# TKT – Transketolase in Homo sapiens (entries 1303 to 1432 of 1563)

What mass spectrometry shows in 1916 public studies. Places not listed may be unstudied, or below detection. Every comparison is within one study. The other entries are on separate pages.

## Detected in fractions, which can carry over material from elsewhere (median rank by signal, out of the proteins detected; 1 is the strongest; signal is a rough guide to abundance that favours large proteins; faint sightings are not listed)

• 16HBE14o- cells, microvesicles (Homo sapiens with Mycobacteroides abscessus): #870 of 4500 (1 study)
• fibroblasts, mitochondria: #630 of 2300 (1 study)
• SK-BR-3 cells, membranes: #660 of 2500 (1 study)
• HEK293 cells, nucleoplasm: #840 of 4000 (1 study)
• U2OS cells, microtubule-enriched residue: #720 of 2800 (1 study)
• glioblastoma cells, mitochondria-associated membranes: #1200 of 7500 (1 study)
• IMR-90 cells, insoluble fraction: #1200 of 7300 (1 study)
• SK-N-AS cells, plasma membrane: #910 of 4400 (1 study)
• HEK293 cells, polysome fractions 11-20: #670 of 2300 (1 study)
• Kelly cells, plasma membrane: #860 of 3400 (1 study)
• 16HBE14o- cells, microvesicles: #920 of 3800 (1 study)
• HEK293 cells, polysome fractions 9-10: #810 of 2900 (1 study)
• LAPC-4 cells, extracellular vesicles: #1200 of 5600 (1 study)
• NGP cells, plasma membrane: #1300 of 5500 (1 study)
• cerebral cortex, microvessels: #1500 of 6100 (1 study)
• IMR-5 cells, plasma membrane: #1300 of 4500 (1 study)

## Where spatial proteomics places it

• cytosol: U2OS cells, HFFF2 cells, HEK293 cells, SGBS adipocytes, SGBS preadipocytes, iNeurons, HaCaT cells, A549 cells
• cytoplasm: MRC-5 cells, fibroblasts

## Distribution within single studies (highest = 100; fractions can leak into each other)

• CAL-51 cells 100, BT-20 cells 93, HCC1419 cells 77, HCC1143 cells 66, down to MDA-MB-157 cells 46
• induced pluripotent stem cells 100, neural progenitor cells 50, cortical neurons 38
• Kupffer cells 100, liver sinusoidal endothelial cells 67, hepatic stellate cells 44, hepatocytes 28
• induced pluripotent stem cells 100, embryoid bodies 67, foreskin fibroblasts 52
• induced pluripotent stem cells 100, HT-29 cells 91, RKO cells 39
• Caki-2 cells 100, A-498 cells 83, ECRF24 cells 43, ACHN cells 42, down to Caki-1 cells 30
• BEL-1 cells cell surface 100, KOPN-8 cells cell surface 56, BV-173 cells cell surface 39, TOM-1 cells cell surface 34, down to EBV B lymphoblastoid cells cell surface 9
• SKM-1 cells 100, EOL-1 cells 87, SIG-M5 cells 82, OCI-AML5 cells 81, down to UT-7 cells 23
• RPMI-7951 cells 100, G-361 cells 94, A375 cells 90, SK-MEL-3 cells 73, down to SK-MEL-1 cells 43
• KYSE-270 cells 100, SU.86.86 cells 89, TT cells 69, COR-L24 cells 39
• Hs 766T cells 100, MIA PaCa-2 cells 45, AsPC-1 cells 41, PL45 cells 25
• PNT2 cells membranes 100, SK-BR-3 cells membranes 30, Caco-2 cells membranes 10
• fractions of trophectoderm stem cells: whole 100, extracellular vesicles 48, nanovesicles 29
• Jurkat cells 100, CAL-33 cells 87, HEK293T cells 51, SK-N-AS cells 47
• adipocytes 100, white adipose tissue 71, stromal vascular fraction 32
• HuH-1 cells 100, SNU-387 cells 63, HLE cells 50, PH5CH hepatocytes 44, down to Hep3B cells 14
• NCI-H2030 cells 100, SK-MEL-2 cells 91, NCI-H1975 cells 74, BLM cells 58, down to K562 cells 35
• MM.1S cells extracellular vesicles 100, H929 cells extracellular vesicles 27, U266 cells extracellular vesicles 25
• SW1990 cells 100, Panc 10.05 cells 98, HPAC cells 89, AsPC-1 cells 89, down to PANC-1 cells 30
• GAMG cells 100, A549 cells 95, MCF7 cells 59, HepG2 cells 57, down to RKO cells 24
• HuH-1 cells 100, SNU-387 cells 62, PH5CM-LTb1 cells 59, HLE cells 50, down to Hep3B cells 14
• NCI-H1437 cells culture medium 100, NCI-H1975 cells culture medium 76, NCI-H23 cells culture medium 48
• GIN28 cells membranes 100, astrocytes membranes 92, GIN8 cells membranes 70, GIN31 cells membranes 41
• IGROV1 cells 100, SK-OV-3 cells 83, JHOC-5 cells 50, KURAMOCHI cells 41, down to ES-2 cells 29
• red blood cells 100, reticulocytes 43, bone marrow reticulocytes 26
• fractions of neural stem cells: cytosol 100, whole 92, nucleus 39
• MCF-12F cells mitochondria 100, MDA-MB-231 cells mitochondria 77, T47D cells mitochondria 39
• NOMO-1 cells 100, MOLM-16 cells 24, K562 cells 19
• fractions of MDA-MB-231 cells: large extracellular vesicles 100, motile vesicles 40, blebbisomes 35, small extracellular vesicles 23

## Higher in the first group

• actinomycin D + nutlin-3a vs untreated [human A549 lung carcinoma cells (lysate)]: 1.8-fold (n=3)
• HIV-1 and SARS-CoV-2 co-infection vs mock [primary human brain astrocytes cultured from healthy cortical tissue]: 1.4-fold (n=3)
• activated platelet-rich plasma vs platelet-poor plasma [blood plasma fractions of elderly patients after depletion of abundant proteins]: 2.7-fold (n=32)
• 7 days storage vs immediate processing, citrate tube [large extracellular vesicles isolated from blood plasma of healthy adults]: 11-fold (n=3)
• end of surgery vs before surgery [serum of patients undergoing elective major surgery]: 2.4-fold (n=20)
• first postoperative day vs before surgery [serum of patients undergoing elective major surgery]: 3.1-fold (n=20)
• SARS-CoV-2 infection (24 h) vs mock [human Calu-3 cells]: 2.2-fold (n=3)
• hESC-macrophage engraftment vs no macrophages, day 3 [engineered cardiac microtissues from human embryonic stem cell-derived cardiomyocytes and fibroblasts]: 1.6-fold (n=7)
• subarachnoid hemorrhage vs control [cerebrospinal fluid from human patients]: 2.4-fold (n=4)
• Plasmax vs DMEM culture medium [human CRL-1620 brain cancer cells]: 1.8-fold (n=3)
• Plasmax vs EMEM culture medium [human CRL-1620 brain cancer cells]: 2-fold (n=3)
• P2 + P5 peptides vs untreated [secreted proteins in serum-free culture supernatant of primary human dermal fibroblasts]: quantified only in P2+P5 peptides (n=3)
• rosiglitazone vs solvent control [adipocytes differentiated in culture from stromal vascular fraction cells of human subcutaneous adipose tissue]: 2.4-fold (n=7)
• 3D bioreactor vs 2D plate culture, exomeres [conditioned medium of human DiFi colorectal cancer cells]: 2.9-fold (n=3)
• 3D bioreactor vs 2D plate culture, supermeres [conditioned medium of human DiFi colorectal cancer cells]: 2.7-fold (n=3)
• V8 protease (24 h) vs vehicle control [culture medium of human HaCaT keratinocytes]: 1.6-fold (n=5)
• CSC-enriched spheroids in serum-free 3D culture vs adherent parental cells in serum-containing medium [human HCT116 colorectal cancer cells]: 1.6-fold (n=3)
• MG132 vs DMSO in cysteine-free medium [human HEK293T cells]: 2-fold (n=4)
• PNPLA3-I148M vs wild-type PNPLA3 [human Hep3B hepatoma cells with endogenous PNPLA3 (HiBiT-tagged)]: 1.4-fold (n=8)
• PNPLA3-I148M vs wild-type PNPLA3, both treated with oleic acid for 16 h [human Hep3B hepatoma cells with endogenous PNPLA3 (HiBiT-tagged)]: 1.3-fold (n=8)
• 10 µM tebufenpyrad (24 h) vs DMSO solvent control [culture medium of differentiated human HepaRG cells]: 1.8-fold (n=3)
• venetoclax-azacitidine resistant subline vs parental [human HL-60 acute myeloid leukemia cells]: 1.7-fold (n=4)
• 25 µM mitragynine (24 h) vs DMSO vehicle [human HT-29 colorectal adenocarcinoma cells]: 1.5-fold (n=5)
• replicative senescent vs proliferative [NP-40-insoluble fraction of human IMR90 lung fibroblasts]: 2.2-fold (n=4)
• replicative senescent vs proliferative, both ATP-supplemented [NP-40-insoluble fraction of human IMR90 lung fibroblasts]: 2.2-fold (n=4)
• Inflachromene (5 days) vs untreated [proliferative early-passage human IMR90 lung fibroblasts]: 1.8-fold (n=3)
• serum starvation (0.01% FBS, 1 day) vs complete medium [proliferative early-passage human IMR90 lung fibroblasts]: 1.8-fold (n=3)
• middle-aged (48-64 years) vs young (18-22 years) transparent lenses [urea-insoluble fraction of human lenses]: 3.1-fold (n=4)
• hepatocellular carcinoma tumor vs matched adjacent non-tumor tissue [liver tissue of hepatocellular carcinoma patients]: 1.8-fold (n=8)
• severe alcohol-related hepatitis vs healthy liver [RIPA-soluble protein fraction of human liver tissue]: 1.7-fold (n=11)
• severe alcohol-related hepatitis vs healthy liver [RIPA-insoluble protein fraction of human liver tissue]: 1.7-fold (n=11)
• palbociclib (7 days) vs DMSO [serum-free culture medium of human MDA-MB-231 breast cancer cells]: 1.4-fold (n=3)
• radioresistant vs parental (radiosensitive) [human MDA-MB-231 triple-negative breast cancer cells]: 1.5-fold (n=3)
• 100 nM crenolanib vs DMSO control [extracellular vesicles secreted by human MOLM-14 acute myeloid leukemia cells]: 1.4-fold (n=3)
• 10 nM crenolanib plus 50 nM HPI-1 vs DMSO control [extracellular vesicles secreted by human MOLM-14 acute myeloid leukemia cells]: 1.4-fold (n=3)
• day 59 duct-like organoids vs day 13 pancreatic progenitors [pancreatic cells differentiated in vitro from human embryonic stem cell line HUES8]: 1.3-fold (n=3)
• crenolanib vs PDGFB [conditioned medium of human pancreatic stellate cells]: 1.5-fold (n=3)
• 5 uM brequinar (7 days) vs DMSO [human PaTu-8902 pancreatic cancer cells]: 2.1-fold (n=3)
• erythrocytes vs circulating reticulocytes [human erythrocytes isolated from peripheral blood vs human circulating reticulocytes isolated from peripheral blood]: 2.4-fold (n=4)
• periodontitis vs periodontally healthy [whole saliva of adults aged 55-64 years]: 1.8-fold (n=15)
• differentiation for 10 days vs undifferentiated, wild type [human SH-SY5Y neuroblastoma cells]: 3.3-fold (n=3)
• periprosthetic joint infection vs non-infectious arthroplasty failure [sonicate fluid from arthroplasty components removed at revision surgery from people]: 2-fold (n=24)
• postoperative leakage vs no leakage, day 3 after surgery [postoperative abdominal drain fluid from patients after pancreatic surgery]: 2.7-fold (n=14)
• Sjögren's syndrome dry eye vs healthy subjects [tear fluid collected on Schirmer strips from human adults]: 2-fold (n=6)
• semantic dementia vs non-demented controls [laser-microdissected grey matter of temporal cortex from human post-mortem brain]: 1.5-fold (n=22)
• early-onset Alzheimer's disease vs age-matched cognitively unimpaired younger controls [post-mortem middle temporal lobe grey matter from human donors]: 1.8-fold (n=11)
• TNF plus cycloheximide (24 h) vs before treatment [culture supernatant of human THP-1 cells]: 1.6-fold (n=4)
• H2O2 (60 min) vs untreated [chromatin fraction of human U2OS cells]: 1.6-fold (n=4)
• CKD stage 3 vs healthy controls [urine of adult people]: 4.1-fold (n=6)
• endometrial cancer vs symptomatic controls without cancer [voided urine of symptomatic post-menopausal women]: 1.9-fold (n=49)

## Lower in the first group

• osteogenic induction for 14 days vs growth medium (day 0), mock control cells [human ASC/TERT1 adipose-derived mesenchymal stem cells carrying an empty vector]: 1.5-fold (n=3)
• EBV infection (2 days) vs uninfected [primary B cells isolated from human peripheral blood and cultured]: 1.4-fold (n=3)
• EBV infection (4 days) vs uninfected [primary B cells isolated from human peripheral blood and cultured]: 1.5-fold (n=3)
• EBV infection (7 days) vs uninfected [primary B cells isolated from human peripheral blood and cultured]: 1.4-fold (n=3)
• EBV infection (14 days) vs uninfected [primary B cells isolated from human peripheral blood and cultured]: 1.4-fold (n=3)
• EBV infection (28 days) vs uninfected [primary B cells isolated from human peripheral blood and cultured]: 1.6-fold (n=3)
• 4 months after COVID-19 vs acute phase [serum from human adults depleted of abundant proteins]: 3.3-fold (n=16)
• bone marrow (immature) reticulocytes vs circulating reticulocytes [human bone marrow reticulocytes vs human circulating reticulocytes isolated from peripheral blood]: 1.7-fold (n=4)
• paraquat (100 µM, 24 h) vs untreated [primary human brain microvascular endothelial cells]: 2.5-fold (n=3)
• day 25 vs day 0 of differentiation [human cerebral organoids derived from stem cells]: 1.3-fold (n=4)
• cortical organoids (BrainPhys medium) vs undifferentiated iPSCs [10-week cortical organoids differentiated from human induced pluripotent stem cells vs human induced pluripotent stem cells (UCLiOO017-A-1 line)]: 2.6-fold (n=3)
• STM METTL3 inhibitor vs DMSO [cultured human cells]: 1.4-fold (n=4)
• WEHI-092 (10 µM, 6 h) vs DMSO [human DLD-1 colorectal cancer cells]: 2.3-fold (n=5)
• WEHI-092 (6 h) vs DMSO [human DLD-1 colorectal adenocarcinoma cells]: 2.3-fold (n=5)
• embryoid bodies vs iPSCs [embryoid bodies differentiated from human hi12 iPSCs vs human hi12 induced pluripotent stem cells]: 1.5-fold (n=3)
• UVA irradiation (7 days) vs unirradiated [primary normal human epidermal keratinocytes (NHEK) expanded in culture]: 1.6-fold (n=3)
• cPDS vs untreated [human HEK293T cells]: 1.5-fold (n=5)
• day 12 of hepatogenic differentiation vs day 0 undifferentiated [human induced pluripotent stem cells undergoing hepatogenic differentiation]: 2-fold (n=4)
• day 12 of HC3X differentiation vs day 0 undifferentiated [human induced pluripotent stem cells undergoing hepatogenic differentiation]: 2-fold (n=4)
• day 20 of HC3X differentiation vs day 0 undifferentiated [human induced pluripotent stem cells undergoing hepatogenic differentiation]: 2-fold (n=4)
• narciclasine (24 h) vs DMSO [human HMC3 microglial cells]: 1.7-fold (n=3)
• Torin2 (24 h) vs DMSO [human HMC3 microglial cells]: 2.3-fold (n=3)
• induced hepatocytes vs iPSCs, both control [induced hepatocytes differentiated from human iPSCs in culture vs human induced pluripotent stem cells]: 1.5-fold (n=5)
• Ngn2-induced neurons (18 days) vs hiPSCs [human hiPSC-derived Ngn2-induced neurons vs human hiPSCs]: 2.1-fold (n=2)
• day 2 vs day 0 of neuronal differentiation [H9 human embryonic stem cells differentiating into induced neurons by NGN2 induction]: 1.8-fold (n=2)
• day 4 vs day 0 of neuronal differentiation [H9 human embryonic stem cells differentiating into induced neurons by NGN2 induction]: 2.3-fold (n=2)
• day 6 vs day 0 of neuronal differentiation [H9 human embryonic stem cells differentiating into induced neurons by NGN2 induction]: 2.9-fold (n=2)
• day 8 vs day 0 of neuronal differentiation [H9 human embryonic stem cells differentiating into induced neurons by NGN2 induction]: 1.9-fold (n=2); this study has 2 more such comparisons
• 9 days of differentiation vs undifferentiated iPSCs [human iPSC-derived NGN2-induced glial-free excitatory neurons (igNeurons) differentiated from iPSCs]: 1.5-fold (n=3)
• day 40 neurons vs undifferentiated iPSCs [human iPSC-derived NGN2-induced glial-free excitatory neurons (igNeurons) differentiated from iPSCs]: 1.8-fold (n=3)
• day 7 of neuronal induction vs undifferentiated iPSCs [human iPSC-derived cells carrying doxycycline-inducible NGN2, cultured feeder-free]: 1.5-fold (n=3)
• day 14 of neuronal induction vs undifferentiated iPSCs [human iPSC-derived cells carrying doxycycline-inducible NGN2, cultured feeder-free]: 2.4-fold (n=3)
• day 60 vs day 5 of maturation, wild type [human iPSC-derived cardiomyocytes]: 7.5-fold (n=3)